Danio rerio atp5o ATP synthase oligomycin sensitivity conferral protein

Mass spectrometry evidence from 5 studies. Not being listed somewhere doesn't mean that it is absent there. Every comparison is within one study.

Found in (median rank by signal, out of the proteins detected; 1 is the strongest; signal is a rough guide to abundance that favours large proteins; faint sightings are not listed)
- ventricle: rank 26 of 5000 (1 study)
- atrium: rank 30 of 5300 (1 study)
- larval trunk: rank 120 of 5700 (1 study)
- larva: rank 120 of 3700 (2 studies, 93 to 140)
- heart ventricle: rank 54 of 440 (1 study)

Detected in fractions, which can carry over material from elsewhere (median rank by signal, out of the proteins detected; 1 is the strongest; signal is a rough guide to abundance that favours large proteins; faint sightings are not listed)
- heart ventricle, half-decellularized extracellular matrix: rank 84 of 370 (1 study)
- heart ventricle, decellularized extracellular matrix: rank 89 of 360 (1 study)